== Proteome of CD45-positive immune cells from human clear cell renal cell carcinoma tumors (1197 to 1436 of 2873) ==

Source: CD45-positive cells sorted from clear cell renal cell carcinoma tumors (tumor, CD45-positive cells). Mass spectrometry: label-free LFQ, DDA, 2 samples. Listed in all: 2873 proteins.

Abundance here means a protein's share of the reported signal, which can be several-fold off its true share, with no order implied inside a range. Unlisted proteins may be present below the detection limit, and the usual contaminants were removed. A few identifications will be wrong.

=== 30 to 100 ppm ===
symbol	description
ABHD11	sn-1-specific diacylglycerol lipase ABHD11
ABRACL	Costars family protein ABRACL
ACOX1	Peroxisomal acyl-coenzyme A oxidase 1
ACP1	Low molecular weight phosphotyrosine protein phosphatase
ACSL4	Long-chain-fatty-acid--CoA ligase 4
ADISSP	Adipose-secreted signaling protein
ADK	Adenosine kinase
ADPGK	ADP-dependent glucokinase
AGL	Glycogen debranching enzyme
AHCYL1	S-adenosylhomocysteine hydrolase-like protein 1
AK4	Adenylate kinase 4, mitochondrial
ALDH3A2	Aldehyde dehydrogenase family 3 member A2
APAF1	Apoptotic protease-activating factor 1
APEH	Acylamino-acid-releasing enzyme
APOB	Apolipoprotein B-100
APOBEC3C	DNA dC->dU-editing enzyme APOBEC-3C
ARAP1	Arf-GAP with Rho-GAP domain, ANK repeat and PH domain-containing protein 1
ARF4	ADP-ribosylation factor 4
ARF6	ADP-ribosylation factor 6
ARHGEF2	Rho guanine nucleotide exchange factor 2
ATIC	Bifunctional purine biosynthesis protein ATIC
ATP1B1	Sodium/potassium-transporting ATPase subunit beta-1
ATP2A3	Sarcoplasmic/endoplasmic reticulum calcium ATPase 3
ATP5MF	ATP synthase F(0) complex subunit f, mitochondrial
ATP5MK	ATP synthase F(0) complex subunit k, mitochondrial
ATP6V0D2	V-type proton ATPase subunit d 2
ATP6V1D	V-type proton ATPase subunit D
ATP6V1F	V-type proton ATPase subunit F
BSG	Basigin
CACYBP	Calcyclin-binding protein
CAVIN2	Caveolae-associated protein 2
CCS	Copper chaperone for superoxide dismutase
CD14	Monocyte differentiation antigen CD14
CD163	Scavenger receptor cysteine-rich type 1 protein M130
CD180	CD180 antigen
CD44	CD44 antigen
CDC37	Hsp90 co-chaperone Cdc37
CDC5L	Cell division cycle 5-like protein
CDK5	Cyclin-dependent kinase 5
CES2	Cocaine esterase
CHCHD2/CHCHD2P9	Coiled-coil-helix-coiled-coil-helix domain-containing protein 2
CNN1	Calponin-1
COA3	Cytochrome c oxidase assembly factor 3 homolog, mitochondrial
COL4A1	Collagen alpha-1(IV) chain
COL6A1	Collagen alpha-1(VI) chain
COPS4	COP9 signalosome complex subunit 4
COX7A2L	Cytochrome c oxidase subunit 7A2-like, mitochondrial
CPOX	Oxygen-dependent coproporphyrinogen-III oxidase, mitochondrial
CRAT	Carnitine O-acetyltransferase
CSRP1	Cysteine and glycine-rich protein 1
CTNNA1	Catenin alpha-1
CTSL	Procathepsin L
CUL2	Cullin-2
CXCL8	Interleukin-8
CYP4F3	Cytochrome P450 4F3
CZIB	CXXC motif containing zinc binding protein
DARS2	Aspartate--tRNA ligase, mitochondrial
DCTN2	Dynactin subunit 2
DCTN3	Dynactin subunit 3
DDI2	Protein DDI1 homolog 2
DDX39A	ATP-dependent RNA helicase DDX39A
DSTN	Destrin
ECHDC3	Enoyl-CoA hydratase domain-containing protein 3, mitochondrial
ECI2	Enoyl-CoA delta isomerase 2
EEF1B2	Elongation factor 1-beta
EHD4	EH domain-containing protein 4
EIF3A	Eukaryotic translation initiation factor 3 subunit A
EIF3B	Eukaryotic translation initiation factor 3 subunit B
EIF6	Eukaryotic translation initiation factor 6
ELOC	Elongin-C
EPB41	Protein 4.1
ERGIC1	Endoplasmic reticulum-Golgi intermediate compartment protein 1
EXOC8	Exocyst complex component 8
FAHD1	Oxaloacetate tautomerase FAHD1, mitochondrial
FDPS	Farnesyl pyrophosphate synthase
FGR	Tyrosine-protein kinase Fgr
FN3KRP	Ketosamine-3-kinase
GAR1	H/ACA ribonucleoprotein complex subunit 1
GDI1	Rab GDP dissociation inhibitor alpha
GIT2	ARF GTPase-activating protein GIT2
GLG1	Golgi apparatus protein 1
GM2A	Ganglioside GM2 activator
GNAI3	Guanine nucleotide-binding protein G(i) subunit alpha-3
GNG2	Guanine nucleotide-binding protein G(I)/G(S)/G(O) subunit gamma-2
GNPDA1	Glucosamine-6-phosphate deaminase 1
GRPEL1	GrpE protein homolog 1, mitochondrial
HDHD5	Haloacid dehalogenase-like hydrolase domain-containing 5
HLA-DQA2	HLA class II histocompatibility antigen, DQ alpha 2 chain
HNRNPDL	Heterogeneous nuclear ribonucleoprotein D-like
HPX	Hemopexin
HTATIP2	Protein HTATIP2
HUWE1	E3 ubiquitin-protein ligase HUWE1
ICAM3	Intercellular adhesion molecule 3
IDH3G	Isocitrate dehydrogenase [NAD] subunit gamma, mitochondrial
IGF2R	Cation-independent mannose-6-phosphate receptor
IGHA2	Immunoglobulin heavy constant alpha 2
INPP5D	Phosphatidylinositol 3,4,5-trisphosphate 5-phosphatase 1
ITGAL	Integrin alpha-L
ITGAX	Integrin alpha-X
ITGB5	Integrin beta-5
KARS1	Lysine--tRNA ligase
KGD4	Alpha-ketoglutarate dehydrogenase component 4
KIF5B	Kinesin-1 heavy chain
KPNA4	Importin subunit alpha-3
KPNA6/KPNA5	Importin subunit alpha-7
LAMTOR3	Ragulator complex protein LAMTOR3
LIMS1	LIM and senescent cell antigen-like-containing domain protein 1
LRPAP1	Alpha-2-macroglobulin receptor-associated protein
LSM8	U6 snRNA-associated Sm-like protein LSm8
LYN	Tyrosine-protein kinase Lyn
LYPLA1	Acyl-protein thioesterase 1
LYPLAL1	Lysophospholipase-like protein 1
MAP2K1	Dual specificity mitogen-activated protein kinase kinase 1
MCFD2	Multiple coagulation factor deficiency protein 2
MICAL1	[F-actin]-monooxygenase MICAL1
MOB3A	MOB kinase activator 3A
MST1/MST1L	Hepatocyte growth factor-like protein
MTA2	Metastasis-associated protein MTA2
MTDH	Protein LYRIC
MTX2	Metaxin-2
MYO1E	Unconventional myosin-Ie
NAP1L1	Nucleosome assembly protein 1-like 1
NAP1L4	Nucleosome assembly protein 1-like 4
NAPRT	Nicotinate phosphoribosyltransferase
NARS1	Asparagine--tRNA ligase, cytoplasmic
NBEAL2	Neurobeachin-like protein 2
NDC80	Kinetochore protein NDC80 homolog
NDUFA2	NADH dehydrogenase [ubiquinone] 1 alpha subcomplex subunit 2
NDUFA6	NADH dehydrogenase [ubiquinone] 1 alpha subcomplex subunit 6
NDUFS6	NADH dehydrogenase [ubiquinone] iron-sulfur protein 6, mitochondrial
NDUFS8	NADH dehydrogenase [ubiquinone] iron-sulfur protein 8, mitochondrial
NEBL	Nebulette
NHP2	H/ACA ribonucleoprotein complex subunit 2
NIT1	Deaminated glutathione amidase
NPEPPS	Puromycin-sensitive aminopeptidase
NUCKS1	Nuclear ubiquitous casein and cyclin-dependent kinase substrate 1
NUP155	Nuclear pore complex protein Nup155
NUP210	Nuclear pore membrane glycoprotein 210
NUP54	Nucleoporin p54
OLA1	Obg-like ATPase 1
OXSR1	Serine/threonine-protein kinase OSR1
PABPN1	Polyadenylate-binding protein 2
PCCB	Propionyl-CoA carboxylase beta chain, mitochondrial
PDPR	Pyruvate dehydrogenase phosphatase regulatory subunit, mitochondrial
PHPT1	14 kDa phosphohistidine phosphatase
PLEKHO2	Pleckstrin homology domain-containing family O member 2
PLOD3	Multifunctional procollagen lysine hydroxylase and glycosyltransferase LH3
PPBP	Platelet basic protein
PPP1R7	Protein phosphatase 1 regulatory subunit 7
PPP6C	Serine/threonine-protein phosphatase 6 catalytic subunit
PREX1	Phosphatidylinositol 3,4,5-trisphosphate-dependent Rac exchanger 1 protein
PRKCB	Protein kinase C beta type
PRP4K	Serine/threonine-protein kinase PRP4 homolog
PRPF40A	Pre-mRNA-processing factor 40 homolog A
PRPF6	Pre-mRNA-processing factor 6
PRSS57	Serine protease 57
PSIP1	PC4 and SFRS1-interacting protein
PSMA2	Proteasome subunit alpha type-2
PSMB3	Proteasome subunit beta type-3
PSMC3	26S proteasome regulatory subunit 6A
PSMD1	26S proteasome non-ATPase regulatory subunit 1
PSMD10	26S proteasome non-ATPase regulatory subunit 10
PSMD14	26S proteasome non-ATPase regulatory subunit 14
PSMD5	26S proteasome non-ATPase regulatory subunit 5
PSMD6	26S proteasome non-ATPase regulatory subunit 6
PSMF1	Proteasome inhibitor PI31 subunit
PTBP3	Polypyrimidine tract-binding protein 3
PTPN1	Tyrosine-protein phosphatase non-receptor type 1
PTPRJ	Receptor-type tyrosine-protein phosphatase eta
PURA	Transcriptional activator protein Pur-alpha
PYGB	Glycogen phosphorylase, brain form
QDPR	Dihydropteridine reductase
RAD50	DNA repair protein RAD50
RANBP2	E3 SUMO-protein ligase RanBP2
RAP1B/RAP1BL	Ras-related protein Rap-1b
RAP2B/RAP2A	Ras-related protein Rap-2b
RASSF2	Ras association domain-containing protein 2
RBM3	RNA-binding protein 3
RBP4	Retinol-binding protein 4
RFESD	Rieske domain-containing protein
RMDN1	Regulator of microtubule dynamics protein 1
RNPS1	RNA-binding protein with serine-rich domain 1
RPL19	Large ribosomal subunit protein eL19
RPL34	Large ribosomal subunit protein eL34
RPL37A	Large ribosomal subunit protein eL43
RPS23	Small ribosomal subunit protein uS12
RPS24	Small ribosomal subunit protein eS24
RPS28	Small ribosomal subunit protein eS28
RPS29	Small ribosomal subunit protein uS14
RSU1	Ras suppressor protein 1
RTRAF	RNA transcription, translation and transport factor protein
SAA4	Serum amyloid A-4 protein
SCAMP2	Secretory carrier-associated membrane protein 2
SCCPDH	Saccharopine dehydrogenase-like oxidoreductase
SCFD1	Sec1 family domain-containing protein 1
SEC23A	Protein transport protein Sec23A
SELENOF	Selenoprotein F
SERPINB10	Serpin B10
SF3A2	Splicing factor 3A subunit 2
SF3A3	Splicing factor 3A subunit 3
SGPL1	Sphingosine-1-phosphate lyase 1
SH3GLB1	Endophilin-B1
SIAE	Sialate O-acetylesterase
SKP1	S-phase kinase-associated protein 1
SLC22A8	Organic anion transporter 3
SLC25A13	Electrogenic aspartate/glutamate antiporter SLC25A13, mitochondrial
SLC25A4	ADP/ATP translocase 1
SMARCA2	SWI/SNF-related matrix-associated actin-dependent regulator of chromatin subfamily A member 2
SMCHD1	Structural maintenance of chromosomes flexible hinge domain-containing protein 1
SMU1	WD40 repeat-containing protein SMU1
SNAP23	Synaptosomal-associated protein 23
SNRPA	U1 small nuclear ribonucleoprotein A
SNRPB2	U2 small nuclear ribonucleoprotein B''
SNRPC	U1 small nuclear ribonucleoprotein C
SSR1	Translocon-associated protein subunit alpha
SSRP1	FACT complex subunit SSRP1
STAT5B	Signal transducer and activator of transcription 5B
STRN	Striatin
STT3B	Dolichyl-diphosphooligosaccharide--protein glycosyltransferase subunit STT3B
STX12	Syntaxin-12
SULT1B1	Sulfotransferase 1B1
SUMF2	Inactive C-alpha-formylglycine-generating enzyme 2
SURF4	Surfeit locus protein 4
TAGLN	Transgelin
TECR	Very-long-chain enoyl-CoA reductase
TMEM205	Transmembrane protein 205
TMEM43	Transmembrane protein 43
TNPO1	Transportin-1
TPM1	Tropomyosin alpha-1 chain
TSFM	Elongation factor Ts, mitochondrial
TSN	Translin
TTLL12	Tubulin--tyrosine ligase-like protein 12
TXNDC17	Thioredoxin domain-containing protein 17
UBA6	Ubiquitin-like modifier-activating enzyme 6
UFL1	E3 UFM1-protein ligase 1
VARS1	Valine--tRNA ligase
VNN2	Pantetheine hydrolase VNN2
VRK1	Serine/threonine-protein kinase VRK1
YBX1	Y-box-binding protein 1
ZC3H6	Zinc finger CCCH domain-containing protein 6